Oligo(dT) RNA interactome capture from Arabidopsis thaliana leaves with and without UV crosslinking

Detached leaves of mature Arabidopsis thaliana Col-0 plants were irradiated with 254 nm UV light to covalently link proteins to the RNA they touch directly. Poly(A) RNA was then captured on oligo(dT) beads under strongly denaturing washes, and the bound proteins were released by RNase digestion. Leaves kept on ice without irradiation went through the same capture, so proteins recovered there reflect background binding that does not depend on crosslinking.

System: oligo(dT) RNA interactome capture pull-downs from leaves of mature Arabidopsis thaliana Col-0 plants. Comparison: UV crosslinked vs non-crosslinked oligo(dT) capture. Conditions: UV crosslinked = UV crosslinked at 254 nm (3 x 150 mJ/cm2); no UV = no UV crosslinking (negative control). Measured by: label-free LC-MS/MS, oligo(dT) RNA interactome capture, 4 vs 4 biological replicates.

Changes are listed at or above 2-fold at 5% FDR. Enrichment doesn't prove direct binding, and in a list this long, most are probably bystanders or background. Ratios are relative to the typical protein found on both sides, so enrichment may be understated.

Of 475 proteins tested, 232 were enriched.

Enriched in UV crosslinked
BRN1 (RNA-binding protein BRN1) [Q8LFS6]: 1600-fold, 4/4 agree, q=8e-09; RBP45C (Polyadenylate-binding protein RBP45C) [Q93W34]: 960-fold, 4/4 agree, q=5e-08; RPS7A (Small ribosomal subunit protein eS7z) [Q9C514]: 940-fold, 4/4 agree, q=8e-09; RBP45B (Polyadenylate-binding protein RBP45B) [Q9SAB3]: 920-fold, 4/4 agree, q=8e-09; RPL37C/RPL37B/RPL37A (Large ribosomal subunit protein eL37x) [Q8LEM8]: 390-fold, 4/4 agree, q=8e-08; RPS5A (Small ribosomal subunit protein uS7z) [Q9ZUT9]: 390-fold, 4/4 agree, q=3e-08; RBP45A (Polyadenylate-binding protein RBP45A) [Q9FPJ8]: 270-fold, 4/4 agree, q=2e-07; RPS17D (Small ribosomal subunit protein eS17w) [Q9LZ17]: 230-fold, 4/4 agree, q=6e-08.
RPS7B (Small ribosomal subunit protein eS7y) [Q9M885]: 180-fold, 4/4 agree, q=7e-08; CP33 (RNA-binding protein CP33, chloroplastic) [Q39061]: 150-fold, 4/4 agree, q=2e-09; CP31A (31 kDa ribonucleoprotein, chloroplastic) [Q04836]: 150-fold, 4/4 agree, q=3e-09; CSP1 (Cold shock protein 1) [O65639]: 150-fold, 4/4 agree, q=5e-06; NP_001031725.1 (RNA-binding (RRM/RBD/RNP motifs) family protein): 140-fold, 4/4 agree, q=5e-08; CP29A (29 kDa ribonucleoprotein, chloroplastic) [Q43349]: 140-fold, 4/4 agree, q=8e-09; RBP47B (Polyadenylate-binding protein RBP47B) [Q0WW84]: 130-fold, 4/4 agree, q=0.0003; RPS24A (Small ribosomal subunit protein eS24z) [Q9SS17]: 130-fold, 4/4 agree, q=6e-08.
CP31B (RNA-binding protein CP31B, chloroplastic) [Q9FGS0]: 120-fold, 4/4 agree, q=9e-06; RPS7C (Small ribosomal subunit protein eS7x) [Q8LD03]: 110-fold, 4/4 agree, q=3e-06; UBP1C (Oligouridylate-binding protein 1C) [Q9LJH8]: 100-fold, 4/4 agree, q=2e-06; NP_181084.1 (RNA-binding (RRM/RBD/RNP motifs) family protein): 94-fold, 4/4 agree, q=3e-09; ZFN1 (Zinc finger CCCH domain-containing protein 33) [Q8GXX7]: 91-fold, 4/4 agree, q=6e-07; RPL39A (Large ribosomal subunit protein eL39z/eL39x) [P51424]: 90-fold, 4/4 agree, q=4e-06; CPEFG (Elongation factor G, chloroplastic) [Q9SI75]: 84-fold, 4/4 agree, q=8e-09; NP_187747.1 (eukaryotic translation initiation factor 3G1): 82-fold, 4/4 agree, q=4e-07.
RGGC (RGG repeats nuclear RNA binding protein C) [Q9LVT8]: 81-fold, 4/4 agree, q=6e-07; RPL22B (Large ribosomal subunit protein eL22z) [Q9M9W1]: 79-fold, 4/4 agree, q=2e-06; RPS16A (Small ribosomal subunit protein uS9z) [Q9SK22]: 77-fold, 4/4 agree, q=5e-06; RPS18A (Small ribosomal subunit protein uS13z/uS13y/uS13x) [P34788]: 76-fold, 4/4 agree, q=8e-09; NP_189273.1 (RNA-binding (RRM/RBD/RNP motifs) family protein with retrovirus zinc finger-like domain-containing protein): 74-fold, 4/4 agree, q=7e-08; RPL8A (Large ribosomal subunit protein uL2z) [P46286]: 69-fold, 4/4 agree, q=4e-09; CP29B (RNA-binding protein CP29B, chloroplastic) [Q9ZUU4]: 69-fold, 4/4 agree, q=8e-09; PAB2 (Polyadenylate-binding protein 2) [P42731]: 67-fold, 4/4 agree, q=1e-05.
RPS3C (Small ribosomal subunit protein uS3x) [Q9FJA6]: 67-fold, 4/4 agree, q=6e-08; At4g28440 (Uncharacterized protein At4g28440) [O49453]: 64-fold, 4/4 agree, q=4e-07; RPL18AB (Large ribosomal subunit protein eL20y) [P51418]: 64-fold, 4/4 agree, q=3e-09; PAB8 (Polyadenylate-binding protein 8) [Q9FXA2]: 59-fold, 4/4 agree, q=1e-08; NP_001078360.1 (RNA-binding (RRM/RBD/RNP motifs) family protein): 58-fold, 4/4 agree, q=2e-06; RBG5 (Glycine-rich RNA-binding protein 5, mitochondrial) [Q9C909]: 58-fold, 4/4 agree, q=1e-06; NP_180899.1 (RNA-binding (RRM/RBD/RNP motifs) family protein): 57-fold, 4/4 agree, q=2e-06; RPS6A (Small ribosomal subunit protein eS6z) [O48549]: 56-fold, 4/4 agree, q=5e-07.
RBG8 (Glycine-rich RNA-binding protein 8) [Q03251]: 55-fold, 4/4 agree, q=3e-08; At5g46580 (Pentatricopeptide repeat-containing protein At5g46580, chloroplastic) [Q9LS25]: 54-fold, 4/4 agree, q=6e-08; RPS10C (Small ribosomal subunit protein eS10x) [Q9LTF2]: 53-fold, 4/4 agree, q=5e-06; NP_200986.1 (TUDOR-SN protein 2): 52-fold, 4/4 agree, q=5e-05; RPS11A (Small ribosomal subunit protein uS17z) [P16181]: 49-fold, 4/4 agree, q=6e-09; RGGA (RGG repeats nuclear RNA binding protein A) [O23523]: 46-fold, 4/4 agree, q=9e-07; PETs (Polyprotein of EF-Ts, chloroplastic) [Q9SZD6]: 42-fold, 4/4 agree, q=8e-09; RPL7B (Large ribosomal subunit protein uL30y) [P60040]: 35-fold, 4/4 agree, q=1e-08.
RPS15A/RPS15D (Small ribosomal subunit protein uS19u) [Q08112]: 32-fold, 4/4 agree, q=2e-06; RBG7 (Glycine-rich RNA-binding protein 7) [Q03250]: 32-fold, 4/4 agree, q=3e-08; RPL24A (Large ribosomal subunit protein eL24z) [Q42347]: 31-fold, 4/4 agree, q=8e-09; NP_177234.1 (transmembrane protein (Protein of unknown function DUF2359, transmembrane)): 31-fold, 4/4 agree, q=1e-05; RPL7C (Large ribosomal subunit protein uL30x) [P60039]: 29-fold, 4/4 agree, q=7e-08; RPS1 (Small ribosomal subunit protein bS1c) [Q93VC7]: 26-fold, 4/4 agree, q=2e-08; RPS26A (Small ribosomal subunit protein eS26y) [P49206]: 25-fold, 4/4 agree, q=7e-08; RPL9 (Large ribosomal subunit protein bL9c) [P25864]: 24-fold, 4/4 agree, q=1e-06.
RPL35A (Large ribosomal subunit protein uL29z) [Q9SF53]: 24-fold, 4/4 agree, q=2e-07; rpl14 (Large ribosomal subunit protein uL14c) [P56792]: 24-fold, 4/4 agree, q=6e-06; RPS6B (Small ribosomal subunit protein eS6y) [P51430]: 23-fold, 4/4 agree, q=1e-08; HCF173 (Protein HIGH CHLOROPHYLL FLUORESCENCE PHENOTYPE 173, chloroplastic) [Q8W4D6]: 22-fold, 4/4 agree, q=0.0009; RPS3AB (Small ribosomal subunit protein eS1y) [Q42262]: 21-fold, 4/4 agree, q=2e-06; NP_178462.3 (Nuclear transport factor 2 (NTF2) family protein with RNA binding (RRM-RBD-RNP motifs) domain-containing protein): 20-fold, 4/4 agree, q=0.0001; ORRM6 (Organelle RRM domain-containing protein 6, chloroplastic) [Q9FX45]: 20-fold, 4/4 agree, q=0.0002; NP_190834.1 (RNA-binding (RRM/RBD/RNP motifs) family protein): 19-fold, 4/4 agree, q=0.0003.
EIF4B2 (Eukaryotic translation initiation factor 4B2) [Q9SAD7]: 19-fold, 4/4 agree, q=2e-06; RPS9B (Small ribosomal subunit protein uS4z) [Q9LXG1]: 18-fold, 4/4 agree, q=7e-07; PPI1 (Proton pump-interactor 1) [O23144]: 18-fold, 4/4 agree, q=6e-05; RPL21 (Large ribosomal subunit protein bL21c) [P51412]: 18-fold, 4/4 agree, q=3e-05; CSP2 (Cold shock protein 2) [Q41188]: 18-fold, 4/4 agree, q=6e-07; RH3 (DEAD-box ATP-dependent RNA helicase 3, chloroplastic) [Q8L7S8]: 17-fold, 4/4 agree, q=2e-08; RPS2B/RPS2A (Small ribosomal subunit protein uS5y/uS5u/uS5v) [Q93VB8]: 16-fold, 4/4 agree, q=4e-07; NP_172740.1 (Nucleic acid-binding, OB-fold-like protein): 15-fold, 4/4 agree, q=2e-06.
At5g18550 (Zinc finger CCCH domain-containing protein 58) [Q6NPN3]: 15-fold, 4/4 agree, q=0.0004; RPS26C (Small ribosomal subunit protein eS26x) [Q9LYK9]: 14-fold, 4/4 agree, q=2e-07; LIF2 (Heterogeneous nuclear ribonucleoprotein Q) [Q9ASP6]: 14-fold, 4/4 agree, q=1e-06; PSRP2 (Small ribosomal subunit protein cS22) [Q8VYM4]: 13-fold, 4/4 agree, q=2e-07; At1g02150 (Pentatricopeptide repeat-containing protein At1g02150) [Q8LPS6]: 13-fold, 4/4 agree, q=4e-07; RPL5A (Large ribosomal subunit protein uL18z) [Q8LBI1]: 12-fold, 4/4 agree, q=7e-07; rpl16 (Large ribosomal subunit protein uL16c) [P56793]: 11-fold, 4/4 agree, q=2e-06; RPS13 (Small ribosomal subunit protein uS13c) [P42732]: 11-fold, 4/4 agree, q=7e-07.
RPL35D (Large ribosomal subunit protein uL29w) [Q9LZ41]: 11-fold, 4/4 agree, q=0.02; NP_565124.1 (Alba DNA/RNA-binding protein): 11-fold, 4/4 agree, q=4e-06; RPS26B (Small ribosomal subunit protein eS26z) [Q8LPJ7]: 11-fold, 4/4 agree, q=1e-05; IF3-2 (Translation initiation factor IF3-2, chloroplastic) [O82234]: 11-fold, 4/4 agree, q=5e-05; RPL34A (Large ribosomal subunit protein eL34z) [Q42351]: 10-fold, 4/4 agree, q=3e-08; RPS2C (Small ribosomal subunit protein uS5x) [P49688]: 9.8-fold, 4/4 agree, q=8e-07; RPS3AA (Small ribosomal subunit protein eS1z) [Q9CAV0]: 9.5-fold, 4/4 agree, q=3e-08; RPL27B (Large ribosomal subunit protein eL27y) [Q8LCL3]: 9.4-fold, 4/4 agree, q=4e-07.
NP_565777.1 (Apoptosis inhibitory protein 5 (API5)): 9.3-fold, 4/4 agree, q=4e-05; RPL13AB (Large ribosomal subunit protein uL13y) [Q9LRX8]: 9.1-fold, 4/4 agree, q=4e-07; RPL14B (Large ribosomal subunit protein eL14y) [Q9T043]: 8.9-fold, 4/4 agree, q=2e-07; NP_182201.4 (RNA-binding (RRM/RBD/RNP motifs) family protein): 8.7-fold, 4/4 agree, q=0.0005; RPL13AA (Large ribosomal subunit protein uL13z) [Q9SFU1]: 8.6-fold, 4/4 agree, q=6e-08; RH47 (DEAD-box ATP-dependent RNA helicase 47, mitochondrial) [Q8W4E1]: 8.4-fold, 4/4 agree, q=5e-05; At2g37230 (Large ribosomal subunit protein mL102 (rPPR5)) [Q9ZUU3]: 8.2-fold, 4/4 agree, q=0.0001; RPL27C (Large ribosomal subunit protein eL27x) [P51419]: 8.1-fold, 4/4 agree, q=2e-07.
P67 (Pentatricopeptide repeat-containing protein At4g16390, chloroplastic) [Q8GWE0]: 8.1-fold, 4/4 agree, q=3e-07; RPS4B/RPS4A (Small ribosomal subunit protein eS4y) [P49204]: 7.8-fold, 4/4 agree, q=6e-08; MBF1B (Multiprotein-bridging factor 1b) [Q9LXT3]: 7.6-fold, 4/4 agree, q=0.001; RPL13AD (Large ribosomal subunit protein uL13w) [Q9FKC0]: 7.4-fold, 4/4 agree, q=3e-05; NP_192881.1 (eukaryotic translation initiation factor 3A): 7.3-fold, 4/4 agree, q=0.0005; ALY3 (THO complex subunit 4C) [Q94EH8]: 7.2-fold, 4/4 agree, q=2e-05; RH39 (DEAD-box ATP-dependent RNA helicase 39) [Q56X76]: 6.1-fold, 4/4 agree, q=0.0008; NP_191174.1 (eukaryotic translation initiation factor 3C): 6.1-fold, 4/4 agree, q=3e-06.
PCMP-H38 (Pentatricopeptide repeat-containing protein At5g48910) [Q9FI80]: 6.1-fold, 4/4 agree, q=4e-05; NP_171616.1 (RNA-binding (RRM/RBD/RNP motifs) family protein): 6-fold, 4/4 agree, q=8e-08; SR34 (Serine/arginine-rich-splicing factor SR34) [O22315]: 5.9-fold, 4/4 agree, q=0.0001; TSN1 (Ribonuclease TUDOR 1) [Q8VZG7]: 5.7-fold, 4/4 agree, q=8e-06; NP_568447.1 (30S ribosomal protein): 5.5-fold, 4/4 agree, q=0.0002; CRR21 (Pentatricopeptide repeat-containing protein At5g55740, chloroplastic) [Q9FM64]: 5.3-fold, 4/4 agree, q=0.003; OBGL (GTP-binding protein OBGC, chloroplastic) [Q8L7L0]: 5.3-fold, 4/4 agree, q=0.0008; RPS14A (Small ribosomal subunit protein uS11z) [Q9SIH0]: 5-fold, 4/4 agree, q=0.0001.
RPL19B (Large ribosomal subunit protein eL19z) [Q9LUQ6]: 5-fold, 4/4 agree, q=0.0006; WHY1 (Single-stranded DNA-binding protein WHY1, chloroplastic) [Q9M9S3]: 4.7-fold, 4/4 agree, q=0.0004; EIF4A1/TIF4A-2/TIF4A-3 (Eukaryotic initiation factor 4A-1) [P41376]: 4.5-fold, 4/4 agree, q=0.006; RPL28A (Large ribosomal subunit protein eL28z) [O82204]: 4.1-fold, 4/4 agree, q=1e-05; RPL23A (Large ribosomal subunit protein uL14x/uL14z/uL14y) [P49690]: 4-fold, 4/4 agree, q=0.004; ELF5A-2 (Eukaryotic translation initiation factor 5A-2) [Q93VP3]: 4-fold, 4/4 agree, q=0.004; At1g17220 (Translation initiation factor IF-2, chloroplastic) [Q9SHI1]: 4-fold, 4/4 agree, q=6e-05; MEE40 (Pentatricopeptide repeat-containing protein At3g53700, chloroplastic) [Q9LFF1]: 3.7-fold, 4/4 agree, q=0.003.
NUCL1 (Nucleolin 1) [Q9FVQ1]: 3.7-fold, 4/4 agree, q=1e-05; RPL28C (Large ribosomal subunit protein eL28y) [Q9M0E2]: 3.7-fold, 4/4 agree, q=0.0001; RH50 (DEAD-box ATP-dependent RNA helicase 50) [Q8GUG7]: 3.6-fold, 4/4 agree, q=6e-05; BRN2 (RNA-binding protein BRN2) [Q8GZ26]: 3.6-fold, 4/4 agree, q=7e-05; LARP6B (La-related protein 6B) [O80567]: 3.6-fold, 4/4 agree, q=0.0001; At5g66470 (GTPase ERA-like, chloroplastic) [Q8VZ74]: 3.4-fold, 4/4 agree, q=0.0002; RPL31C/RPL31B/RPL31A (Large ribosomal subunit protein eL31x) [P51420]: 3.4-fold, 4/4 agree, q=0.003; NP_173521.2 (calponin-like domain protein): 3.3-fold, 4/4 agree, q=0.0005.
At2g18940 (Pentatricopeptide repeat-containing protein At2g18940, chloroplastic) [O64624]: 3.3-fold, 4/4 agree, q=2e-05; HCF107 (Protein high chlorophyll fluorescent 107) [Q8RWG2]: 3.2-fold, 4/4 agree, q=0.003; RPS23B/RPS23A (Small ribosomal subunit protein uS12y) [P49201]: 3.1-fold, 4/4 agree, q=0.0001; SR34A (Serine/arginine-rich splicing factor SR34A) [A2RVS6]: 3.1-fold, 4/4 agree, q=0.0006; RPL4 (Large ribosomal subunit protein uL4c) [O50061]: 3.1-fold, 4/4 agree, q=9e-05; LOS1 (Elongation factor 2) [Q9ASR1]: 3-fold, 4/4 agree, q=2e-05; RPL15 (Large ribosomal subunit protein uL15c) [P25873]: 3-fold, 4/4 agree, q=0.0001; NP_051118.1 (ribosomal protein S7 (chloroplast)): 3-fold, 4/4 agree, q=1e-05.
At1g43190 (Polypyrimidine tract-binding protein homolog 3) [Q6ICX4]: 2.9-fold, 4/4 agree, q=0.0003; RPL26A (Large ribosomal subunit protein uL24z) [P51414]: 2.9-fold, 4/4 agree, q=5e-06; RPSaA (Small ribosomal subunit protein uS2z) [Q08682]: 2.8-fold, 4/4 agree, q=0.0003; CRP1 (Pentatricopeptide repeat-containing protein At5g42310, chloroplastic) [Q8L844]: 2.8-fold, 4/4 agree, q=0.0002; RPL10A (Large ribosomal subunit protein uL16z) [Q93VT9]: 2.7-fold, 4/4 agree, q=0.0001; RPL4A (Large ribosomal subunit protein uL4z) [Q9SF40]: 2.5-fold, 4/4 agree, q=4e-05; RPL4D (Large ribosomal subunit protein uL4y) [P49691]: 2.5-fold, 4/4 agree, q=0.0004; NP_198446.3 (P-loop containing nucleoside triphosphate hydrolases superfamily protein): 2.5-fold, 4/4 agree, q=0.0007.
rps18 (Small ribosomal subunit protein bS18c) [P56807]: 2.4-fold, 4/4 agree, q=4e-05; RPL19A (Large ribosomal subunit protein eL19x) [Q9SRX2]: 2.3-fold, 4/4 agree, q=7e-05; RPL6 (Large ribosomal subunit protein uL6c) [O23049]: 2.3-fold, 4/4 agree, q=0.0004; CFM3B (CRM-domain containing factor CFM3B, chloroplastic) [F4JVH1]: 2.3-fold, 4/4 agree, q=0.007; RPS27A/RPS27B (Small ribosomal subunit protein eS27z) [O64650]: 2.2-fold, 4/4 agree, q=0.003; At2g38610 (KH domain-containing protein At2g38610) [Q9ZVI3]: 2.2-fold, 4/4 agree, q=0.01; ARP1 (Large ribosomal subunit protein uL3z) [P17094]: 2.2-fold, 4/4 agree, q=0.004; TUFA (Elongation factor Tu, chloroplastic) [P17745]: 2.2-fold, 4/4 agree, q=0.002.
PNP1 (Polyribonucleotide nucleotidyltransferase 1, chloroplastic) [Q8GZQ3]: 2.1-fold, 4/4 agree, q=0.002; RPS25B (Small ribosomal subunit protein eS25y) [Q9SIK2]: 2.1-fold, 4/4 agree, q=0.003; RPS30A (Small ribosomal subunit protein eS30z/eS30y/eS30x) [P49689]: 2.1-fold, 4/4 agree, q=0.03; RH12 (DEAD-box ATP-dependent RNA helicase 12) [Q9M2E0]: 2-fold, 4/4 agree, q=0.02; NP_566737.1 (Nucleic acid-binding proteins superfamily): 2-fold, 4/4 agree, q=0.0003.

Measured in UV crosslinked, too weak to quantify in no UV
RBP47C' (Polyadenylate-binding protein RBP47C') [Q9SX80]: 4/4 replicates; RPS20A (Small ribosomal subunit protein uS10z/uS10x) [P49200]: 4/4 replicates; RPS24B (Small ribosomal subunit protein eS24y) [Q8LC83]: 4/4 replicates; NTF2 (Nuclear transport factor 2) [Q9FME2]: 4/4 replicates; UBP1A (Oligouridylate-binding protein 1A) [Q9SYG4]: 4/4 replicates; RBP47A (Polyadenylate-binding protein RBP47A) [F4I3B3]: 4/4 replicates; At4g36680 (Small ribosomal subunit protein mL103 (rPPR7)) [Q9M065]: 4/4 replicates; RPS11C (Small ribosomal subunit protein uS17x) [P42733]: 4/4 replicates; NP_565774.1 (Nucleic acid-binding, OB-fold-like protein): 4/4 replicates; RPL8C (Large ribosomal subunit protein uL2x) [Q42064]: 4/4 replicates; RPL7D (Large ribosomal subunit protein uL30w) [Q9LHP1]: 4/4 replicates; RPL22C (Large ribosomal subunit protein eL22y) [Q9FE58]: 4/4 replicates; At2g34160 (Uncharacterized protein At2g34160) [O22969]: 4/4 replicates; RBP47C (Polyadenylate-binding protein RBP47C) [Q9SX79]: 4/4 replicates; At3g06410 (Zinc finger CCCH domain-containing protein 34) [Q9SQU4]: 4/4 replicates; NP_564168.2 (RNA-binding (RRM/RBD/RNP motifs) family protein): 4/4 replicates; ECT2 (YTH domain-containing protein ECT2) [Q9LJE5]: 4/4 replicates.
NP_187912.2 (evolutionarily conserved C-terminal region 5): 4/4 replicates; PDE338 (Protein PIGMENT DEFECTIVE 338, chloroplastic) [Q9M9H4]: 4/4 replicates; ALY2 (THO complex subunit 4B) [Q8L719]: 4/4 replicates; ZFN2 (Zinc finger CCCH domain-containing protein 26) [O48772]: 4/4 replicates; RPS3A (Small ribosomal subunit protein uS3z) [Q9SIP7]: 4/4 replicates; RGGB (RGG repeats nuclear RNA binding protein B) [O23593]: 4/4 replicates; RPS3B (Small ribosomal subunit protein uS3y) [Q9M339]: 4/4 replicates; RBG2 (Glycine-rich RNA-binding protein 2, mitochondrial) [Q9SVM8]: 4/4 replicates; RPL30A (Large ribosomal subunit protein eL30z) [Q9C8F7]: 4/4 replicates; PCMP-H33 (Pentatricopeptide repeat-containing protein At2g29760, chloroplastic) [O82380]: 4/4 replicates; PURA1 (Transcription factor Pur-alpha 1) [Q9SKZ1]: 4/4 replicates; NP_974879.1 (Nuclear transport factor 2 (NTF2) family protein with RNA binding (RRM-RBD-RNP motifs) domain-containing protein): 4/4 replicates; DCP5 (Protein decapping 5) [Q9C658]: 4/4 replicates; NP_566321.1 (RNA-binding (RRM/RBD/RNP motifs) family protein): 4/4 replicates; RPS10B (Small ribosomal subunit protein eS10y) [Q9FFS8]: 4/4 replicates; NP_566809.1 (Ribosomal protein S21 family protein): 4/4 replicates; NP_174029.1 (glycine-rich protein): 4/4 replicates.
CSP4 (Cold shock domain-containing protein 4) [Q38896]: 4/4 replicates; NP_196048.1 (RNA-binding (RRM/RBD/RNP motifs) family protein with retrovirus zinc finger-like domain-containing protein): 4/4 replicates; RPS19A (Small ribosomal subunit protein eS19z) [Q9SGA6]: 4/4 replicates; RS41 (Serine/arginine-rich splicing factor RS41) [P92966]: 4/4 replicates; RPL18AD (Large ribosomal subunit protein eL20w) [Q8L7K0]: 4/4 replicates; NP_564325.1 (Alba DNA/RNA-binding protein): 4/4 replicates; RS31 (Serine/arginine-rich splicing factor RS31) [P92964]: 4/4 replicates; NP_849632.1 (Nucleic acid-binding, OB-fold-like protein): 4/4 replicates; RPL34C (Large ribosomal subunit protein eL34x) [Q9LJW6]: 4/4 replicates; At1g04990 (Zinc finger CCCH domain-containing protein 3) [Q94AD9]: 4/4 replicates; CID11 (Polyadenylate-binding protein-interacting protein 11) [Q9LPI5]: 4/4 replicates; UBA2A (UBP1-associated protein 2A) [Q9LES2]: 4/4 replicates; RBP47B' (Polyadenylate-binding protein RBP47B') [Q8VXZ9]: 4/4 replicates; ALY4 (THO complex subunit 4D) [Q6NQ72]: 4/4 replicates; RPS10A (Small ribosomal subunit protein eS10z) [Q9SW09]: 4/4 replicates; ORRM1 (Organelle RRM domain-containing protein 1, chloroplastic) [Q8L440]: 4/4 replicates; NP_187359.2 (Alba DNA/RNA-binding protein): 4/4 replicates.
RPS11B (Small ribosomal subunit protein uS17y) [O65569]: 4/4 replicates; RNP1 (Heterogeneous nuclear ribonucleoprotein 1) [Q8W034]: 4/4 replicates; RPL14A (Large ribosomal subunit protein eL14z) [Q9SIM4]: 4/4 replicates; EIF4B3 (Eukaryotic translation initiation factor 4B3) [Q9SZP8]: 4/4 replicates; NP_564108.1 (Alba DNA/RNA-binding protein): 4/4 replicates; NP_180357.2 (coiled-coil protein): 4/4 replicates; NP_201487.1 (Ribosomal protein L25/Gln-tRNA synthetase, anti-codon-binding domain-containing protein): 4/4 replicates; NP_174230.2 (RNA polymerase II degradation factor-like protein (DUF1296)): 4/4 replicates; NP_198865.1 (RNA-binding (RRM/RBD/RNP motifs) family protein): 4/4 replicates; NP_565132.2 (RNA-binding (RRM/RBD/RNP motifs) family protein): 4/4 replicates; ECT3 (YTH domain-containing protein ECT3) [F4K1Z0]: 4/4 replicates; At4g35850 (Pentatricopeptide repeat-containing protein At4g35850, mitochondrial) [Q8VYR5]: 4/4 replicates; RPS28A (Small ribosomal subunit protein eS28z/eS28y) [Q9SR73]: 4/4 replicates; RNC1 (Ribonuclease III domain-containing protein RNC1, chloroplastic) [Q9SZV0]: 4/4 replicates; NP_001078149.1 (dentin sialophosphoprotein, putative (DUF1296)): 4/4 replicates; At3g48440 (Zinc finger CCCH domain-containing protein 43) [Q9STM4]: 4/4 replicates; RBG6 (Small ribosomal subunit protein mS86) [Q9FZ84]: 4/4 replicates.
APUM2 (Pumilio homolog 2) [Q9ZW06]: 4/4 replicates; RZ1B (Glycine-rich RNA-binding protein RZ1B) [O22703]: 4/4 replicates; At5g08650 (Translation factor GUF1 homolog, chloroplastic) [Q9FNM5]: 4/4 replicates; NP_187423.2 (flocculation protein (DUF1296)): 4/4 replicates; At1g80270 (Pentatricopeptide repeat-containing protein At1g80270, mitochondrial) [Q9C977]: 4/4 replicates; At1g55890 (Small ribosomal subunit protein mS78 (rPPR3a)) [Q9LG23]: 4/4 replicates; ORRM2 (Organelle RRM domain-containing protein 2, mitochondrial) [Q9FIU6]: 4/4 replicates.

The most enriched proteins are well-known RNA-binding proteins. They include the RBP45 and RBP47 poly(A)-binding family, the oligouridylate-binding UBP1 proteins and the chloroplast ribonucleoproteins CP29A, CP31A, CP31B and CP33, all of which carry RNA-recognition motifs. Also enriched are the RGG-repeat proteins RGGA and RGGC, which bind RNA through glycine-rich RGG repeats rather than a classic domain. Many cytosolic ribosomal proteins also rank high, as expected for proteins in contact with mRNA. The non-irradiated control yields very little protein, so the large fold values measure crosslinking-dependent recovery, not how abundant each protein is in the leaf.